**Cell-surface biotinylated proteins from hypoxic U3017MG human glioblastoma cells compared with a MesNa-stripped control capture [1-288 of 577]**

U3017MG is a patient-derived human glioblastoma culture grown as adherent cells in serum-free neural stem cell medium. Here it was kept at 1% oxygen for 24 h, and its surface proteins were then labelled on ice with a membrane-impermeable, disulfide-cleavable biotin and captured on streptavidin. In the control capture, surface biotin on hypoxic cells was stripped with the reducing agent MesNa before capture, so proteins enriched over it reflect genuine surface labelling rather than background binding to the beads.

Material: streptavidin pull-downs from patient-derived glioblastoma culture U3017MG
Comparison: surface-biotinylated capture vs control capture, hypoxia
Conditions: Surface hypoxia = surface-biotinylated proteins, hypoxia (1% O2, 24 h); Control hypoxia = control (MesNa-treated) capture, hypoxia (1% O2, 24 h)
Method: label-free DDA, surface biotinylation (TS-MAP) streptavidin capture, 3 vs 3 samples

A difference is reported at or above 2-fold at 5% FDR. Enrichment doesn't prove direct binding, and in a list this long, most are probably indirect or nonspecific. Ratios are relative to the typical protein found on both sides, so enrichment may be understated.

Of 2042 proteins tested, 577 were enriched.

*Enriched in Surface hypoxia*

| symbol | protein id | fold | q |
| --- | --- | --- | --- |
| LGALS1 | P09382 | 560-fold | 3e-07 |
| BSG | P35613 | 360-fold | 2e-08 |
| CD276 | Q5ZPR3 | 250-fold | 4e-07 |
| ITGB1 | P05556 | 100-fold | 2e-05 |
| NECTIN2 | Q92692 | 69-fold | 0.0001 |
| CXADR | P78310 | 67-fold | 0.0001 |
| B2M | P61769 | 65-fold | 2e-06 |
| SLC3A2 | P08195 | 40-fold | 4e-06 |
| ALCAM | Q13740 | 40-fold | 3e-06 |
| CADM2 | Q8N3J6 | 38-fold | 2e-05 |
| MFGE8 | Q08431 | 32-fold | 0.0003 |
| EPHB3 | P54753 | 31-fold | 0.0004 |
| ELFN1 | P0C7U0 | 30-fold | 2e-05 |
| ATP1B3 | P54709 | 30-fold | 3e-05 |
| CD47 | Q08722 | 29-fold | 4e-06 |
| GPC1 | P35052 | 27-fold | 2e-07 |
| SLC1A3 | P43003 | 27-fold | 0.0001 |
| PLXNB1 | O43157 | 26-fold | 2e-05 |
| EPHA3 | P29320 | 23-fold | 9e-07 |
| CDH2 | P19022 | 23-fold | 1e-06 |
| NLGN3 | Q9NZ94 | 23-fold | 4e-06 |
| LDLR | P01130 | 22-fold | 0.0002 |
| HLA-B | P01889 | 21-fold | 1e-06 |
| BCAN | Q96GW7 | 21-fold | 7e-05 |
| SLC44A2 | Q8IWA5 | 21-fold | 3e-05 |
| JAM2 | P57087 | 21-fold | 6e-05 |
| TFRC | P02786 | 20-fold | 3e-07 |
| PTK7 | Q13308 | 20-fold | 8e-06 |
| PVR | P15151 | 19-fold | 3e-06 |
| LSS | P48449 | 19-fold | 2e-06 |
| EIF4A3 | P38919 | 19-fold | 1e-05 |
| PPP2R2A | P63151 | 19-fold | 0.0001 |
| CD44 | P16070 | 19-fold | 1e-06 |
| CD59 | P13987 | 18-fold | 0.0002 |
| TTYH1 | Q9H313 | 18-fold | 2e-06 |
| OPA1 | O60313 | 18-fold | 2e-05 |
| PAICS | P22234 | 18-fold | 4e-06 |
| FAM171A2 | A8MVW0 | 17-fold | 0.006 |
| BCAM | P50895 | 16-fold | 3e-05 |
| PLXNB3 | Q9ULL4 | 16-fold | 3e-05 |
| GLUL | P15104 | 16-fold | 2e-05 |
| PTGFRN | Q9P2B2 | 16-fold | 4e-06 |
| FUS | P35637 | 15-fold | 0.0001 |
| DDR1 | Q08345 | 14-fold | 2e-05 |
| MYL6 | P60660 | 14-fold | 0.0001 |
| ITGA6 | P23229 | 14-fold | 2e-06 |
| NCSTN | Q92542 | 13-fold | 1e-06 |
| ANTXR1 | Q9H6X2 | 13-fold | 0.003 |
| KIRREL1 | Q96J84 | 13-fold | 7e-05 |
| CRKL | P46109 | 13-fold | 0.0002 |
| SLC7A5 | Q01650 | 13-fold | 0.0002 |
| CEMIP2 | Q9UHN6 | 13-fold | 6e-05 |
| LRP8 | Q14114 | 13-fold | 0.0002 |
| RPL38 | P63173 | 12-fold | 0.0001 |
| EGFR | P00533 | 12-fold | 2e-05 |
| MRC2 | Q9UBG0 | 12-fold | 5e-05 |
| PRDX4 | Q13162 | 12-fold | 1e-05 |
| CADM1 | Q9BY67 | 12-fold | 8e-05 |
| EIF3F | O00303 | 11-fold | 0.0001 |
| ATP1A1 | P05023 | 11-fold | 4e-07 |
| DCHS1 | Q96JQ0 | 11-fold | 2e-05 |
| DHX36 | Q9H2U1 | 10-fold | 6e-05 |
| DPP6 | P42658 | 9.9-fold | 0.0005 |
| NIBAN2 | Q96TA1 | 9.8-fold | 0.01 |
| LINGO1 | Q96FE5 | 9.7-fold | 0.0002 |
| ITGAV | P06756 | 9.7-fold | 1e-06 |
| LGALS3 | P17931 | 9.7-fold | 0.0002 |
| ACLY | P53396 | 9.6-fold | 1e-06 |
| HLA-A | P04439 | 9.6-fold | 1e-06 |
| USP39 | Q53GS9 | 9.6-fold | 8e-06 |
| ABCE1 | P61221 | 9.6-fold | 0.0006 |
| DTYMK | P23919 | 9.5-fold | 0.0004 |
| ANXA5 | P08758 | 9.4-fold | 4e-05 |
| EIF4E | P06730 | 9.4-fold | 0.0002 |
| SLC27A1 | Q6PCB7 | 9.3-fold | 0.005 |
| PLXNA1 | Q9UIW2 | 8.6-fold | 0.002 |
| DAG1 | Q14118 | 8.6-fold | 0.0003 |
| CTNNB1 | P35222 | 8.5-fold | 6e-07 |
| SLITRK2 | Q9H156 | 8.4-fold | 4e-05 |
| SEC61A1 | P61619 | 8.1-fold | 3e-05 |
| SORL1 | Q92673 | 8.1-fold | 0.003 |
| SPPL2A | Q8TCT8 | 7.7-fold | 0.0006 |
| SEC22B | O75396 | 7.7-fold | 0.02 |
| DNAJC13 | O75165 | 7.6-fold | 0.002 |
| YWHAQ | P27348 | 7.6-fold | 0.002 |
| NFASC | O94856 | 7.6-fold | 0.0007 |
| CFL1 | P23528 | 7.6-fold | 2e-06 |
| JAM3 | Q9BX67 | 7.5-fold | 0.001 |
| ATP5PB | P24539 | 7.4-fold | 0.0002 |
| IGSF8 | Q969P0 | 7.4-fold | 5e-06 |
| ATIC | P31939 | 7.2-fold | 3e-05 |
| MCAM | P43121 | 7-fold | 3e-06 |
| VPS35 | Q96QK1 | 7-fold | 7e-05 |
| ATRX | P46100 | 7-fold | 0.003 |
| ANXA2 | P07355 | 7-fold | 0.0009 |
| PCDHB2 | Q9Y5E7 | 7-fold | 0.0004 |
| ANO6 | Q4KMQ2 | 6.9-fold | 8e-06 |
| PTPRA | P18433 | 6.9-fold | 2e-05 |
| RPN2 | P04844 | 6.9-fold | 0.001 |
| OTUB1 | Q96FW1 | 6.8-fold | 0.001 |
| CKAP4 | Q07065 | 6.8-fold | 5e-05 |
| TWF2 | Q6IBS0 | 6.8-fold | 0.0001 |
| TNPO2 | O14787 | 6.7-fold | 0.0007 |
| LSAMP | Q13449 | 6.6-fold | 1e-05 |
| PSMC3 | P17980 | 6.6-fold | 0.0003 |
| TUBA4A | P68366 | 6.6-fold | 0.004 |
| HINT1 | P49773 | 6.5-fold | 0.0002 |
| SHMT2 | P34897 | 6.4-fold | 5e-05 |
| CLIP2 | Q9UDT6 | 6.3-fold | 4e-05 |
| PCDHGC3 | Q9UN70 | 6.3-fold | 3e-06 |
| PRPS1 | P60891 | 6.3-fold | 0.0002 |
| UBE3A | Q05086 | 6.3-fold | 0.0005 |
| SEPTIN7 | Q16181 | 6.3-fold | 0.006 |
| IPO7 | O95373 | 6.2-fold | 0.0001 |
| SORT1 | Q99523 | 6.2-fold | 0.0002 |
| PLXNB2 | O15031 | 6.2-fold | 1e-06 |
| ADSL | P30566 | 6.2-fold | 0.03 |
| ATP1B2 | P14415 | 6.2-fold | 0.04 |
| CNP | P09543 | 6.2-fold | 0.005 |
| HLA-C | P10321 | 6.2-fold | 0.04 |
| SRP68 | Q9UHB9 | 6.1-fold | 0.003 |
| TMEM30A | Q9NV96 | 6.1-fold | 0.0001 |
| RPS12 | P25398 | 6.1-fold | 8e-06 |
| AP3M1 | Q9Y2T2 | 6.1-fold | 0.001 |
| TIMM44 | O43615 | 6-fold | 4e-05 |
| RARS1 | P54136 | 5.9-fold | 2e-05 |
| TMEM132A | Q24JP5 | 5.9-fold | 4e-05 |
| PSMB6 | P28072 | 5.9-fold | 0.005 |
| ATP5PO | P48047 | 5.8-fold | 0.0003 |
| RPS20 | P60866 | 5.8-fold | 9e-06 |
| HSD17B4 | P51659 | 5.8-fold | 0.0004 |
| FHL1 | Q13642 | 5.8-fold | 7e-05 |
| CAD | P27708 | 5.8-fold | 5e-05 |
| EIF3L | Q9Y262 | 5.8-fold | 0.002 |
| CSNK2A1 | P68400 | 5.8-fold | 0.0007 |
| ABCC1 | P33527 | 5.7-fold | 0.0002 |
| FLRT3 | Q9NZU0 | 5.7-fold | 5e-05 |
| MYO1B | O43795 | 5.7-fold | 0.0002 |
| WDR77 | Q9BQA1 | 5.7-fold | 0.002 |
| SLC16A1 | P53985 | 5.7-fold | 0.0002 |
| PDCD6 | O75340 | 5.7-fold | 0.0006 |
| PSMA6 | P60900 | 5.7-fold | 0.0007 |
| GANAB | Q14697 | 5.6-fold | 4e-06 |
| IARS1 | P41252 | 5.6-fold | 9e-06 |
| PRDX5 | P30044 | 5.6-fold | 0.0001 |
| AARS1 | P49588 | 5.4-fold | 0.0004 |
| PCDH1 | Q08174 | 5.4-fold | 5e-05 |
| ENO1 | P06733 | 5.4-fold | 5e-06 |

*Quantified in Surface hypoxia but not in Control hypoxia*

| gene | protein id | replicates detected |
| --- | --- | --- |
| CD99 | P14209 | 3/3 |
| TUBA1A | Q71U36 | 3/3 |
| NPTN | Q9Y639 | 3/3 |
| NME2 | P22392 | 3/3 |
| CD151 | P48509 | 3/3 |
| NAGK | Q9UJ70 | 3/3 |
| SLC19A1 | P41440 | 3/3 |
| RPL26 | P61254 | 3/3 |
| SYNJ1 | O43426 | 3/3 |
| NEDD4L | Q96PU5 | 3/3 |
| SLC44A1 | Q8WWI5 | 3/3 |
| ATP2A3 | Q93084 | 3/3 |
| RPS27 | P42677 | 3/3 |
| GGT3P | A6NGU5 | 3/3 |
| PARK7 | Q99497 | 3/3 |
| NRP2 | O60462 | 3/3 |
| SYPL1 | Q16563 | 3/3 |
| DDX54 | Q8TDD1 | 3/3 |
| PCDHGB7 | Q9Y5F8 | 3/3 |
| MTCH2 | Q9Y6C9 | 3/3 |
| CALR | P27797 | 3/3 |
| IDI1 | Q13907 | 3/3 |
| TYRO3 | Q06418 | 3/3 |
| EPHB2 | P29323 | 3/3 |
| CAPZA2 | P47755 | 3/3 |
| SDC3 | O75056 | 3/3 |
| SQSTM1 | Q13501 | 3/3 |
| NEO1 | Q92859 | 3/3 |
| STOML2 | Q9UJZ1 | 3/3 |
| VDAC1 | P21796 | 3/3 |
| YWHAE | P62258 | 3/3 |
| IGLON5 | A6NGN9 | 3/3 |
| CACNG8 | Q8WXS5 | 3/3 |
| PLXNA4 | Q9HCM2 | 3/3 |
| CD9 | P21926 | 3/3 |
| PSMD13 | Q9UNM6 | 3/3 |
| UBE2D3 | P61077 | 3/3 |
| FAM171A1 | Q5VUB5 | 3/3 |
| RAP2A | P10114 | 3/3 |
| PPP2CA | P67775 | 3/3 |
| KPNA6 | O60684 | 3/3 |
| ATP5MG | O75964 | 3/3 |
| NUP188 | Q5SRE5 | 3/3 |
| NLGN2 | Q8NFZ4 | 3/3 |
| TRMT10C | Q7L0Y3 | 3/3 |
| NUDT11 | Q96G61 | 3/3 |
| PSMD12 | O00232 | 3/3 |
| BTN2A1 | Q7KYR7 | 3/3 |
| ILF3 | Q12906 | 3/3 |
| IDH3B | O43837 | 3/3 |
| PSMA7 | O14818 | 3/3 |
| TRMT112 | Q9UI30 | 3/3 |
| SLC1A4 | P43007 | 3/3 |
| PRAF2 | O60831 | 3/3 |
| ACOT13 | Q9NPJ3 | 3/3 |
| STUB1 | Q9UNE7 | 3/3 |
| LAMP1 | P11279 | 3/3 |
| UBE2L3 | P68036 | 3/3 |
| NECTIN1 | Q15223 | 3/3 |
| NDUFS3 | O75489 | 3/3 |
| CSNK2A2 | P19784 | 3/3 |
| PSMA2 | P25787 | 3/3 |
| HSPE1 | P61604 | 3/3 |
| DBNL | Q9UJU6 | 3/3 |
| RTN4R | Q9BZR6 | 3/3 |
| NCBP1 | Q09161 | 3/3 |
| SCYL1 | Q96KG9 | 3/3 |
| OSBP | P22059 | 3/3 |
| NCOR1 | O75376 | 3/3 |
| CLPTM1 | O96005 | 3/3 |
| BZW1 | Q7L1Q6 | 3/3 |
| DCAKD | Q8WVC6 | 3/3 |
| SLC39A10 | Q9ULF5 | 3/3 |
| PTPRE | P23469 | 3/3 |
| CA14 | Q9ULX7 | 3/3 |
| RHOC | P08134 | 3/3 |
| WDR13 | Q9H1Z4 | 3/3 |
| TPI1 | P60174 | 3/3 |
| MTTP | P55157 | 3/3 |
| LRRTM2 | O43300 | 3/3 |
| SLIT1 | O75093 | 3/3 |
| NDUFS8 | O00217 | 3/3 |
| NLGN4X | Q8N0W4 | 3/3 |
| DYNLRB1 | Q9NP97 | 3/3 |
| OSTC | Q9NRP0 | 3/3 |
| TXNDC9 | O14530 | 3/3 |
| GATD3B | A0A0B4J2D5 | 3/3 |
| SLC7A6 | Q92536 | 3/3 |
| GPM6A | P51674 | 3/3 |
| VPS29 | Q9UBQ0 | 3/3 |
| NDUFA9 | Q16795 | 3/3 |
| SLC26A2 | P50443 | 3/3 |
| NCEH1 | Q6PIU2 | 3/3 |
| NPC1 | O15118 | 3/3 |
| JAGN1 | Q8N5M9 | 3/3 |
| SNX3 | O60493 | 3/3 |
| COPS8 | Q99627 | 3/3 |
| EHD4 | Q9H223 | 3/3 |
| ACTR2 | P61160 | 3/3 |
| TNKS1BP1 | Q9C0C2 | 3/3 |
| SBDS | Q9Y3A5 | 3/3 |
| DHFR | P00374 | 3/3 |
| EFNB3 | Q15768 | 3/3 |
| MEST | Q5EB52 | 3/3 |
| HAT1 | O14929 | 3/3 |
| SLC39A7 | Q92504 | 3/3 |
| LZTS1 | Q9Y250 | 3/3 |
| IPO4 | Q8TEX9 | 3/3 |
| MMP15 | P51511 | 3/3 |
| H2AC14 | Q99878 | 3/3 |
| CYB5R1 | Q9UHQ9 | 3/3 |
| RFC3 | P40938 | 3/3 |
| GRID1 | Q9ULK0 | 3/3 |
| FAHD1 | Q6P587 | 3/3 |
| LRFN1 | Q9P244 | 3/3 |
| CACYBP | Q9HB71 | 3/3 |
| CHL1 | O00533 | 3/3 |
| PSMA4 | P25789 | 3/3 |
| LTA4H | P09960 | 3/3 |
| DGCR2 | P98153 | 3/3 |
| EIF3M | Q7L2H7 | 3/3 |
| ATAD3B | Q5T9A4 | 3/3 |
| AUP1 | Q9Y679 | 3/3 |
| TSPAN11 | A1L157 | 3/3 |
| SEMA6A | Q9H2E6 | 3/3 |
| YWHAH | Q04917 | 3/3 |
| ARL2 | P36404 | 3/3 |
| SNRPD3 | P62318 | 3/3 |
| SNX1 | Q13596 | 3/3 |
| RTN3 | O95197 | 3/3 |
| GNA11 | P29992 | 3/3 |
| DDX47 | Q9H0S4 | 3/3 |
| OSBPL8 | Q9BZF1 | 3/3 |
| PCDHGB2 | Q9Y5G2 | 3/3 |
| COTL1 | Q14019 | 3/3 |
| MGRN1 | O60291 | 3/3 |
| SLC6A6 | P31641 | 3/3 |
| EFNB2 | P52799 | 3/3 |
| SEMA4C | Q9C0C4 | 3/3 |
| COPS4 | Q9BT78 | 3/3 |

The most enriched proteins are mainly plasma-membrane glycoproteins and receptors, including basigin, CD276 (B7-H3), integrin beta-1, nectin-2, CXADR, CD47, beta-2-microglobulin and the glial glutamate transporter SLC1A3, together with galectin-1 held at the cell surface. Some cytosolic proteins, such as tubulin and translation factors, are seen only in the surface capture and probably reflect intracellular carry-over rather than surface location.